## TG 58:5

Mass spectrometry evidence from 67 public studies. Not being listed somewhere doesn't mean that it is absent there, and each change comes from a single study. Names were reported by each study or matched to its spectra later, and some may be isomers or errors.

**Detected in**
blood plasma (Homo sapiens)	10 studies
liver (Mus musculus)	8 studies
blood serum (Homo sapiens)	5 studies
blood plasma (Mus musculus)	4 studies
heart (Mus musculus)	3 studies
sciatic nerve (Mus musculus)	3 studies
blood plasma (Rattus norvegicus)	3 studies
Huh-7 Lok cells (Homo sapiens)	2 studies
subcutaneous adipose tissue (Homo sapiens)	2 studies
kidney (Mus musculus)	2 studies
retina (Mus musculus)	2 studies
skeletal muscle (Mus musculus)	2 studies
cerebral cortex (Mus musculus)	2 studies
lung airways (Mus musculus)	2 studies
liver (Rattus norvegicus)	2 studies
MDA-MB-468 cells (Homo sapiens)	1 study
adipocytes (Homo sapiens)	1 study
Huh7 cells (Homo sapiens)	1 study
GSC 8-11 cells (Homo sapiens)	1 study
pancreatic cyst fluid (Homo sapiens)	1 study
skeletal muscle (Homo sapiens)	1 study
muscle (Homo sapiens)	1 study
liver (Homo sapiens)	1 study
K562 cells (Homo sapiens)	1 study
BT-549 cells (Homo sapiens)	1 study
visceral adipose tissue (Homo sapiens)	1 study
prostate (Homo sapiens)	1 study
22Rv1 cells (Homo sapiens)	1 study
hepatocytes (Homo sapiens)	1 study
brain organoids (Homo sapiens)	1 study
stool (Homo sapiens)	1 study
Hep3B cells (Homo sapiens)	1 study
A549 cells (Homo sapiens)	1 study
dorsal root ganglion (Mus musculus)	1 study
macrophages (Mus musculus)	1 study
epididymal adipose tissue (Mus musculus)	1 study
blood serum (Mus musculus)	1 study
inguinal adipose tissue (Mus musculus)	1 study
perigonadal adipose tissue (Mus musculus)	1 study
MC38 tumor (Mus musculus)	1 study
visceral adipose tissue (Mus musculus)	1 study
feces (Mus musculus)	1 study
supraspinatus muscle (Rattus norvegicus)	1 study
distal colon (Rattus norvegicus)	1 study
colon (Rattus norvegicus)	1 study
intestinal neoplasm (Rattus norvegicus)	1 study
blood serum (Rattus norvegicus)	1 study
gastrocnemius muscle (Rattus norvegicus)	1 study
heart (Rattus norvegicus)	1 study
kidney (Rattus norvegicus)	1 study
lung (Rattus norvegicus)	1 study

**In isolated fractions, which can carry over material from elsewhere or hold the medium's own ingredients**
blood plasma, lipoprotein fractions (Mus musculus)	1 study

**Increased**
human A549 lung adenocarcinoma cells | 20% FBS vs 10% FBS | 2.7-fold (n=6)
blood plasma of male C57BL/6 mice | diet reversal to 10% fat vs continued high-fat diet, both with streptozotocin, at 24 weeks | 2.8-fold (n=9)
blood plasma of healthy adults in a meal-challenge crossover study | GLA-rich borage oil meal vs control fat meal, both at 2 h | 6-fold (n=20)
blood plasma of healthy adults in a meal-challenge crossover study | GLA-rich borage oil meal vs control fat meal, both at 4 h | 5-fold (n=20)
blood plasma of healthy adults in a meal-challenge crossover study | 2 h after GLA-rich meal vs fasting baseline | 7.7-fold (n=22)
blood plasma of healthy adult volunteers | 2 h vs 0 h after a gamma-linolenic acid (borage oil) meal | 10-fold (n=22)
blood plasma of healthy adult volunteers | 4 h vs 0 h after a gamma-linolenic acid (borage oil) meal | 7.8-fold (n=22)
blood plasma of healthy adult volunteers | gamma-linolenic acid (borage oil) meal vs control-fat meal, 2 h after the meal | 7.5-fold (n=20)
blood plasma of healthy adult volunteers | gamma-linolenic acid (borage oil) meal vs control-fat meal, 4 h after the meal | 6.4-fold (n=20)
blood plasma of healthy adults | 2 h after GLA-rich borage oil meal vs before the meal | 15-fold (n=22)
blood plasma of healthy adults | 4 h after GLA-rich borage oil meal vs before the meal | 11-fold (n=22)
blood plasma of healthy adults | GLA-rich borage oil meal vs control fat meal, both 2 h after the meal | 8.2-fold (n=20)
blood plasma of healthy adults | GLA-rich borage oil meal vs control fat meal, both 4 h after the meal | 7.2-fold (n=20)
blood plasma of healthy adults | 2 h vs 0 h after gamma-linolenic acid fat meal | 11-fold (n=22)
blood plasma of healthy adults | 4 h vs 0 h after gamma-linolenic acid fat meal | 7.9-fold (n=22)
blood plasma of healthy adults | gamma-linolenic acid fat meal vs control fat meal, 2 h after the meal | 7.7-fold (n=20)
blood plasma of healthy adults | gamma-linolenic acid fat meal vs control fat meal, 4 h after the meal | 5.9-fold (n=20)
blood plasma of healthy adults | 2 h vs 0 h after a gamma-linolenic acid-rich fat meal | 7.4-fold (n=22)
blood plasma of healthy adults | 4 h vs 0 h after a gamma-linolenic acid-rich fat meal | 6-fold (n=22)
blood plasma of healthy adults | gamma-linolenic acid-rich fat vs control fat meal, 2 h after the meal | 6.8-fold (n=20)
blood plasma of healthy adults | gamma-linolenic acid-rich fat vs control fat meal, 4 h after the meal | 4.2-fold (n=20)
blood plasma of healthy adult volunteers | GLA fat meal (2 h) vs control fat meal (2 h) | 29-fold (n=20)
blood plasma of healthy adult volunteers | GLA fat meal (4 h) vs control fat meal (4 h) | 22-fold (n=20)
blood plasma of healthy adult volunteers | 2 h after GLA fat meal vs baseline | 37-fold (n=22)
blood plasma of healthy adult volunteers | 4 h after GLA fat meal vs baseline | 30-fold (n=22)
blood plasma of healthy adult humans | 2 h vs 0 h after gamma-linolenic acid fat meal | 9.4-fold (n=22)
blood plasma of healthy adult humans | 4 h vs 0 h after gamma-linolenic acid fat meal | 7.3-fold (n=22)
blood plasma of healthy adult humans | gamma-linolenic acid fat meal vs control fat meal, at 2 h | 7.7-fold (n=20)
blood plasma of healthy adult humans | gamma-linolenic acid fat meal vs control fat meal, at 4 h | 6.4-fold (n=20)
blood plasma of healthy adults | GLA-rich borage oil meal vs control fat meal, 2 h after the meal | 13-fold (n=20)
blood plasma of healthy adults | GLA-rich borage oil meal vs control fat meal, 4 h after the meal | 10-fold (n=20)
blood plasma of healthy adults | 2 h after GLA-rich borage oil meal vs before the meal | 20-fold (n=22)
blood plasma of healthy adults | 4 h after GLA-rich borage oil meal vs before the meal | 14-fold (n=22)
blood plasma of healthy adults | gamma-linolenic acid (borage oil) meal vs control fat meal, both at 2 h | 5.9-fold (n=20)
blood plasma of healthy adults | gamma-linolenic acid (borage oil) meal vs control fat meal, both at 4 h | 4.3-fold (n=20)
blood plasma of healthy adults | 4 h after gamma-linolenic acid (borage oil) meal vs before the meal | 6.3-fold (n=22)
blood plasma of rats fed a high-fat diet vs blood plasma of rats fed a low-fat control diet | high-fat diet vs low-fat control diet, before meal | 2.6-fold (n=10)
blood plasma of rats fed a high-fat diet vs blood plasma of rats fed a low-fat control diet | high-fat diet vs low-fat control diet, after meal | 1.6-fold (n=10)
human iPSC-derived brain organoids | PTEN and TP53 knockout vs wild type, both 1 month old | 1.8-fold (n=5)
human iPSC-derived brain organoids | PTEN, TP53, CDKN2A and CDKN2B knockout vs wild type, both 1 month old | 2.3-fold (n=5)
human iPSC-derived brain organoids | PTEN and TP53 knockout vs wild type, both 4 months old | 3-fold (n=5)
human iPSC-derived brain organoids | PTEN, TP53, CDKN2A and CDKN2B knockout vs wild type, both 4 months old | 2.2-fold (n=5)
dorsal root ganglia of male C57BL/6 mice | high-fat diet vs control diet, at 16 weeks | 2.5-fold (n=10)
dorsal root ganglia of male C57BL/6 mice | high-fat diet vs control diet, at 24 weeks | 2.6-fold (n=10)
human Hep3B cells expressing wild-type PNPLA3 | oleic acid (24 h) vs basal medium, in wild-type PNPLA3 cells | 2.4-fold (n=12)
human K562 cells | 1000 nM methotrexate (24 h) vs vehicle | 2.6-fold (n=10)
liver of adult male C57BL/6 mice | maternal high-fat diet vs maternal control diet, offspring on control diet | 8.2-fold (n=5)
liver of adult male C57BL/6 mice | high-fat diet for mother and offspring vs control diet for both | 7.7-fold (n=4)
left supraspinatus muscle of rats | 60 days after rotator cuff tear vs before tear | 4.5-fold (n=5)

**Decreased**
blood plasma of male C57BL/6 mice | high-fat diet vs control diet, at 16 weeks | 2.5-fold (n=10)
blood plasma of Ldlr-/- mice fed a high-fat diet enriched in trans unsaturated fatty acids | myriocin vs no myriocin, both on trans-unsaturated high-fat diet | 1.6-fold (n=10)
serum of adult male and female Sprague-Dawley rats | repeated closed-head impacts vs sham, 4 h after | 2.1-fold (n=11)
colon of rats | fish oil vs control | 2.8-fold (n=3)
colon of rats | fish oil vs no fish oil, both with AOM | 2.5-fold (n=3)
dorsal root ganglia of male C57BL/6 mice | diet reversal to 10% fat vs continued high-fat diet, at 24 weeks | 2.4-fold (n=10)
dorsal root ganglia of male C57BL/6 mice | diet reversal to 10% fat vs continued high-fat diet, both with streptozotocin, at 24 weeks | 1.8-fold (n=10)
heart of adult male F344 rats | 8 weeks of endurance training vs sedentary control | 1.6-fold (n=5)
liver of adult male C57BL/6 mice | macrophage Hif1a knockout vs wild type, maternal high-fat diet and control diet for offspring | 11-fold (n=5)